CHLRE_12g507550v5 (Uncharacterized protein), Chlamydomonas reinhardtii

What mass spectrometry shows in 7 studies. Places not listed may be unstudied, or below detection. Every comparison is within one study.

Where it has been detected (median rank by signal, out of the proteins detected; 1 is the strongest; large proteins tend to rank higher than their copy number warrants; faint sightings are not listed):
- cultured cells; no. 1300 of 3400 (5 studies, 1300 to 2200)

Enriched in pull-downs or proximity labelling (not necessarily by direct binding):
- anti-HA pull-downs from Chlamydomonas reinhardtii cells | HA-tagged uS3 pull-down (chloramphenicol) vs wild-type untagged control pull-down | quantified only in uS3 chloramphenicol (n=3)
- anti-HA pull-downs of plastid ribosomes (uL5c-HA) from Chlamydomonas reinhardtii CC-1690 cells vs anti-HA pull-downs from Chlamydomonas reinhardtii CC-1690 cells without HA-tagged protein | uL5c-HA pull-down vs untagged control, both at 25 °C | 15x (n=3)
- anti-HA pull-downs of plastid ribosomes (uL5c-HA) from Chlamydomonas reinhardtii CC-1690 cells vs anti-HA pull-downs from Chlamydomonas reinhardtii CC-1690 cells without HA-tagged protein | uL5c-HA pull-down vs untagged control, both after 15 min at 40 °C | 14x (n=3)